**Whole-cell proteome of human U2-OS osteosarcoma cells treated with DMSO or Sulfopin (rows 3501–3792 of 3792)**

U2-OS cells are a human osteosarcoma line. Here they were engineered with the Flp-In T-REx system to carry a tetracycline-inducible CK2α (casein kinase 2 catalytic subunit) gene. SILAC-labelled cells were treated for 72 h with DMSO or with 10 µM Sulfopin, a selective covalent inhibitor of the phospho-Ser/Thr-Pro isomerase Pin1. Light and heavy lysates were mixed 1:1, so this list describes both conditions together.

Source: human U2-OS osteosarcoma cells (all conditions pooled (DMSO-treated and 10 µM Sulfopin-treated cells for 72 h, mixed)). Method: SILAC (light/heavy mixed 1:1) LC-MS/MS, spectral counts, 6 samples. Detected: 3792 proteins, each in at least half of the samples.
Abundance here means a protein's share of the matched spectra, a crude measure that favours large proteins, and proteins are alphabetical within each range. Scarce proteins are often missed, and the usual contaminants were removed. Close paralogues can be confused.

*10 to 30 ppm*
ABL2 (Tyrosine-protein kinase ABL2); ACADS (Short-chain specific acyl-CoA dehydrogenase, mitochondrial); ACAP2 (Arf-GAP with coiled-coil, ANK repeat and PH domain-containing protein 2); ACBD5 (Acyl-CoA-binding domain-containing protein 5); ANKRD28 (Serine/threonine-protein phosphatase 6 regulatory ankyrin repeat subunit A); ANKRD54 (Ankyrin repeat domain-containing protein 54); AP1S2 (AP-1 complex subunit sigma-2); ARGLU1 (Arginine and glutamate-rich protein 1); ARID2 (AT-rich interactive domain-containing protein 2); ASS1 (Argininosuccinate synthase); ATG9A (Autophagy-related protein 9A); BAG3 (BAG family molecular chaperone regulator 3); BCAR1 (Breast cancer anti-estrogen resistance protein 1); BRAP (BRCA1-associated protein); BRIP1 (Fanconi anemia group J protein); CANT1 (Soluble calcium-activated nucleotidase 1); CC2D1A (Coiled-coil and C2 domain-containing protein 1A); CD151 (CD151 antigen); CD276 (CD276 antigen); CDS2 (Phosphatidate cytidylyltransferase 2); CDYL (Chromodomain Y-like protein); CENPH (Centromere protein H); CEP350 (Centrosome-associated protein 350); CGN (Cingulin); CHD1/CHD2 (Chromodomain-helicase-DNA-binding protein 1); CHM (Rab proteins geranylgeranyltransferase component A 1); CLCC1 (Chloride channel CLIC-like protein 1).
CNOT11 (CCR4-NOT transcription complex subunit 11); COG8 (Conserved oligomeric Golgi complex subunit 8); COL12A1 (Collagen alpha-1(XII) chain); COL4A2 (Collagen alpha-2(IV) chain); CSTB (Cystatin-B); CTR9 (RNA polymerase-associated protein CTR9 homolog); DCUN1D5 (DCN1-like protein 5); DERA (Deoxyribose-phosphate aldolase); DESI1 (Desumoylating isopeptidase 1); DNAJB12 (DnaJ homolog subfamily B member 12); DNASE2 (Deoxyribonuclease-2-alpha); EBP (3-beta-hydroxysteroid-Delta(8),Delta(7)-isomerase); EIF4ENIF1 (Eukaryotic translation initiation factor 4E transporter); ELP5 (Elongator complex protein 5); EPB41 (Protein 4.1); EPHA5 (Ephrin type-A receptor 5); ERCC3 (General transcription and DNA repair factor IIH helicase/translocase subunit XPB); ERF (ETS domain-containing transcription factor ERF); ETV6 (Transcription factor ETV6); EXOC2 (Exocyst complex component 2); FAR1 (Fatty acyl-CoA reductase 1); FBXO28 (F-box only protein 28); FOXK2 (Forkhead box protein K2); FOXRED1 (FAD-dependent oxidoreductase domain-containing protein 1); GCDH (Glutaryl-CoA dehydrogenase, mitochondrial); GPATCH8 (G patch domain-containing protein 8); GPT2 (Alanine aminotransferase 2).
GRK2/GRK3 (Beta-adrenergic receptor kinase 1); GRPEL1 (GrpE protein homolog 1, mitochondrial); GTF2H1 (General transcription factor IIH subunit 1); GTF2H2/GTF2H2C (General transcription factor IIH subunit 2); HCCS (Holocytochrome c-type synthase); IFI35 (Interferon-induced 35 kDa protein); ITSN2 (Intersectin-2); KBTBD4 (Kelch repeat and BTB domain-containing protein 4); KDM5A/KDM5C (Lysine-specific demethylase 5A); KIDINS220 (Kinase D-interacting substrate of 220 kDa); KIFAP3 (Kinesin-associated protein 3); KIN (DNA/RNA-binding protein KIN17); KMT2C (Histone-lysine N-methyltransferase 2C); KRAS (GTPase KRas); KTI12 (Protein KTI12 homolog); LEMD3 (Inner nuclear membrane protein Man1); LENG8 (Leukocyte receptor cluster member 8); LRRC8E (Volume-regulated anion channel subunit LRRC8E); MAP2K4 (Dual specificity mitogen-activated protein kinase kinase 4); MED24 (Mediator of RNA polymerase II transcription subunit 24); METTL15/METTL15P1 (12S rRNA N(4)-cytidine methyltransferase METTL15); MICALL2 (MICAL-like protein 2); MIPEP (Mitochondrial intermediate peptidase); MIS18BP1 (Mis18-binding protein 1); MRPS28 (Small ribosomal subunit protein bS1m); MTR (Methionine synthase); MXRA7 (Matrix-remodeling-associated protein 7).
NDN (Necdin); NDRG2 (Protein NDRG2); NDUFAF7 (Protein arginine methyltransferase NDUFAF7, mitochondrial); NDUFB8 (NADH dehydrogenase [ubiquinone] 1 beta subcomplex subunit 8, mitochondrial); NEIL2 (Endonuclease 8-like 2); NFATC2IP (NFATC2-interacting protein); NFIC (Nuclear factor 1 C-type); ODR4 (Protein odr-4 homolog); ORC2 (Origin recognition complex subunit 2); OSBPL11 (Oxysterol-binding protein-related protein 11); P3H3 (Prolyl 3-hydroxylase 3); PAXBP1 (PAX3- and PAX7-binding protein 1); PBRM1 (Protein polybromo-1); PCLAF (PCNA-associated factor); PDCL (Phosducin-like protein); PDLIM2 (PDZ and LIM domain protein 2); PDPK1/PDPK2P (3-phosphoinositide-dependent protein kinase 1); PDXDC1 (Pyridoxal-dependent decarboxylase domain-containing protein 1); PHF14 (PHD finger protein 14); PHLDB2 (Pleckstrin homology-like domain family B member 2); PIP4K2B (Phosphatidylinositol 5-phosphate 4-kinase type-2 beta); PKMYT1 (Membrane-associated tyrosine- and threonine-specific cdc2-inhibitory kinase); PML (Protein PML); PNISR (Arginine/serine-rich protein PNISR); PPM1B (Protein phosphatase 1B); PPP1R18 (Phostensin); RABGAP1L/RABGAP1 (Rab GTPase-activating protein 1-like, isoform 10).
RAD23A (UV excision repair protein RAD23 homolog A); RBBP9 (Serine hydrolase RBBP9); REEP4 (Receptor expression-enhancing protein 4); RETSAT (All-trans-retinol 13,14-reductase); REXO4 (RNA exonuclease 4); RFX1/RFX2/RFX3 (MHC class II regulatory factor RFX1); RPF1 (Ribosome production factor 1); RPP25L (Ribonuclease P protein subunit p25-like protein); RUFY1 (RUN and FYVE domain-containing protein 1); RUFY3 (Protein RUFY3); RWDD1 (RWD domain-containing protein 1); SAC3D1 (SAC3 domain-containing protein 1); SCAP (Sterol regulatory element-binding protein cleavage-activating protein); SLC38A2 (Sodium-coupled neutral amino acid symporter 2); SMC6 (Structural maintenance of chromosomes protein 6); SNX4 (Sorting nexin-4); SPARC (SPARC); SPNS1 (Protein spinster homolog 1); SRR (Serine racemase); STX10 (Syntaxin-10); STXBP1 (Syntaxin-binding protein 1); SUFU (Suppressor of fused homolog); SYNGR2 (Synaptogyrin-2); TAB1 (TGF-beta-activated kinase 1 and MAP3K7-binding protein 1); TAF6 (Transcription initiation factor TFIID subunit 6); TCAIM (T-cell activation inhibitor, mitochondrial); TFB1M (Dimethyladenosine transferase 1, mitochondrial).
TIMM17A (Mitochondrial import inner membrane translocase subunit Tim17-A); TMEM11 (Transmembrane protein 11, mitochondrial); TMEM192 (Transmembrane protein 192); TMEM223 (Transmembrane protein 223); TMEM70 (Transmembrane protein 70, mitochondrial); TNS1 (Tensin-1); TRAPPC1 (Trafficking protein particle complex subunit 1); TRAPPC5 (Trafficking protein particle complex subunit 5); TRIM26 (Tripartite motif-containing protein 26); TSPO (Translocator protein); TUBGCP4 (Gamma-tubulin complex component 4); UBASH3B (Ubiquitin-associated and SH3 domain-containing protein B); UBE3A (Ubiquitin-protein ligase E3A); UBL7 (Ubiquitin-like protein 7); VEZF1 (Vascular endothelial zinc finger 1); ZFC3H1 (Zinc finger C3H1 domain-containing protein); ZNF22 (Zinc finger protein 22).

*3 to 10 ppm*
ABCC1 (Multidrug resistance-associated protein 1); ACADSB (Short/branched chain specific acyl-CoA dehydrogenase, mitochondrial); ACTR8 (Actin-related protein 8); ALDH4A1 (Delta-1-pyrroline-5-carboxylate dehydrogenase, mitochondrial); ALDH5A1 (Succinate-semialdehyde dehydrogenase, mitochondrial); ANKRD52 (Serine/threonine-protein phosphatase 6 regulatory ankyrin repeat subunit C); AP2A2 (AP-2 complex subunit alpha-2); ARID4B (AT-rich interactive domain-containing protein 4B); ATP6AP2 (Renin receptor); BDH1 (D-beta-hydroxybutyrate dehydrogenase, mitochondrial).
BRD2 (Bromodomain-containing protein 2); C3 (Complement C3); CAMK4 (Calcium/calmodulin-dependent protein kinase type IV); CAMSAP2 (Calmodulin-regulated spectrin-associated protein 2); CARMIL2 (Capping protein, Arp2/3 and myosin-I linker protein 2); CCS (Copper chaperone for superoxide dismutase); CD274 (Programmed cell death 1 ligand 1); CDC25C (M-phase inducer phosphatase 3); CENPQ (Centromere protein Q); CEP131 (Centrosomal protein of 131 kDa).
CGAS (Cyclic GMP-AMP synthase); CHEK1 (Serine/threonine-protein kinase Chk1); CHID1 (Chitinase domain-containing protein 1); CKAP2 (Cytoskeleton-associated protein 2); CLN6 (Ceroid-lipofuscinosis neuronal protein 6); CLTA (Clathrin light chain A); CNNM4/CNNM2 (Metal transporter CNNM4); COG3 (Conserved oligomeric Golgi complex subunit 3); COL6A1 (Collagen alpha-1(VI) chain); COMMD5 (COMM domain-containing protein 5).
CPNE8 (Copine-8); CRACR2A (EF-hand calcium-binding domain-containing protein 4B); DAB2 (Disabled homolog 2); DCTN6 (Dynactin subunit 6); DDX28 (Probable ATP-dependent RNA helicase DDX28); DOCK10 (Dedicator of cytokinesis protein 10); DVL2 (Segment polarity protein dishevelled homolog DVL-2); ECSIT (Evolutionarily conserved signaling intermediate in Toll pathway, mitochondrial); EHBP1 (EH domain-binding protein 1); ELP6 (Elongator complex protein 6).
EPS8 (Epidermal growth factor receptor kinase substrate 8); ETNK1 (Ethanolamine kinase 1); EXOC3 (Exocyst complex component 3); EYA3 (Protein phosphatase EYA3); FAM50A (Protein FAM50A); FCHO2 (F-BAR domain only protein 2); FIGNL1 (Fidgetin-like protein 1); FNBP1 (Formin-binding protein 1); FNDC3A (Fibronectin type-III domain-containing protein 3A); FRMD8/FRMD8P1 (FERM domain-containing protein 8).
GMDS (GDP-mannose 4,6 dehydratase); GUSB (Beta-glucuronidase); GYS1 (Glycogen [starch] synthase, muscle); HAUS4 (HAUS augmin-like complex subunit 4); HDAC6 (Protein deacetylase HDAC6); HIF1AN (Hypoxia-inducible factor 1-alpha inhibitor); IBA57 (Iron-sulfur cluster assembly factor IBA57, mitochondrial); ISOC2 (Isochorismatase domain-containing protein 2); ISY1 (Pre-mRNA-splicing factor ISY1 homolog); KATNB1 (Katanin p80 WD40 repeat-containing subunit B1).
KDM4A (Lysine-specific demethylase 4A); KIAA1217 (Sickle tail protein homolog); KIF3B (Kinesin-like protein KIF3B); LCMT1 (Leucine carboxyl methyltransferase 1); LDAH (Lipid droplet-associated hydrolase); LEO1 (RNA polymerase-associated protein LEO1); LNPK (Endoplasmic reticulum junction formation protein lunapark); LRCH3 (DISP complex protein LRCH3); LRRC1 (Leucine-rich repeat-containing protein 1); LSM12 (Protein LSM12).
LSR (Lipolysis-stimulated lipoprotein receptor); LTBP4 (Latent-transforming growth factor beta-binding protein 4); MALT1 (Mucosa-associated lymphoid tissue lymphoma translocation protein 1); MCM3AP (Germinal-center associated nuclear protein); MED12 (Mediator of RNA polymerase II transcription subunit 12); MFN1 (Mitofusin-1); MIOS (GATOR2 complex protein MIOS); MLKL (Mixed lineage kinase domain-like protein); MSRA (Mitochondrial peptide methionine sulfoxide reductase); NDUFS6 (NADH dehydrogenase [ubiquinone] iron-sulfur protein 6, mitochondrial).
NEFL (Neurofilament light polypeptide); NIPBL (Nipped-B-like protein); NMNAT1 (Nicotinamide/nicotinic acid mononucleotide adenylyltransferase 1); NOL8 (Nucleolar protein 8); OXA1L (Mitochondrial inner membrane protein OXA1L); PDE5A (cGMP-specific 3',5'-cyclic phosphodiesterase); PDIA5 (Protein disulfide-isomerase A5); PDLIM3 (PDZ and LIM domain protein 3); PEA15 (Astrocytic phosphoprotein PEA-15); PHIP (PH-interacting protein).
PIP4P1 (Type 1 phosphatidylinositol 4,5-bisphosphate 4-phosphatase); POLR1G (DNA-directed RNA polymerase I subunit RPA34); POLR2J/POLR2J2/POLR2J3 (DNA-directed RNA polymerase II subunit RPB11-a); POLR3A (DNA-directed RNA polymerase III subunit RPC1); PPFIA3/PPFIA2/PPFIA4/… (Liprin-alpha-3); PPP1R2/PPP1R2B (Protein phosphatase inhibitor 2); PRKCI (Protein kinase C iota type); PRPF18 (Pre-mRNA-splicing factor 18); PTPRK (Receptor-type tyrosine-protein phosphatase kappa); PTRHD1 (Putative peptidyl-tRNA hydrolase PTRHD1).
PUM2 (Pumilio homolog 2); RAB29 (Ras-related protein Rab-7L1); RAF1 (RAF proto-oncogene serine/threonine-protein kinase); RBBP6 (E3 ubiquitin-protein ligase RBBP6); RBKS (Ribokinase); RHPN2P1/RHPN2 (Putative rhophilin-2-like protein RHPN2P1); RNF216 (E3 ubiquitin-protein ligase RNF216); RNF220 (E3 ubiquitin-protein ligase RNF220); RNPC3 (RNA-binding region-containing protein 3); RPRD1A (Regulation of nuclear pre-mRNA domain-containing protein 1A).
RPS6KB1 (Ribosomal protein S6 kinase beta-1); RYBP (RING1 and YY1-binding protein); S100A2 (Protein S100-A2); SACS (Sacsin); SCO1 (Protein SCO1 homolog, mitochondrial); SLC7A1 (High affinity cationic amino acid transporter 1); SLX9 (Ribosome biogenesis protein SLX9 homolog); SNIP1 (Smad nuclear-interacting protein 1); SP1 (Transcription factor Sp1); STARD13 (StAR-related lipid transfer protein 13).
STX6 (Syntaxin-6); TARS2 (Threonine--tRNA ligase, mitochondrial); TBC1D23 (TBC1 domain family member 23); TCF12 (Transcription factor 12); TENT4B (Terminal nucleotidyltransferase 4B); TEP1 (Telomerase protein component 1); TOMM7 (Mitochondrial import receptor subunit TOM7 homolog); TRAPPC6B (Trafficking protein particle complex subunit 6B); TRMT2A (tRNA (uracil-5-)-methyltransferase homolog A); TRMT61B (tRNA (adenine(58)-N(1))-methyltransferase, mitochondrial).
USP8 (Ubiquitin carboxyl-terminal hydrolase 8); VIPAS39 (Spermatogenesis-defective protein 39 homolog); VPS26B (Vacuolar protein sorting-associated protein 26B); VPS41 (Vacuolar protein sorting-associated protein 41 homolog); VPS50 (Syndetin); WASHC1/WASH3P/WASH2P/… (WASH complex subunit 1); WDFY1 (WD repeat and FYVE domain-containing protein 1); WDR11 (WD repeat-containing protein 11); WEE1 (Wee1-like protein kinase); XPO6 (Exportin-6).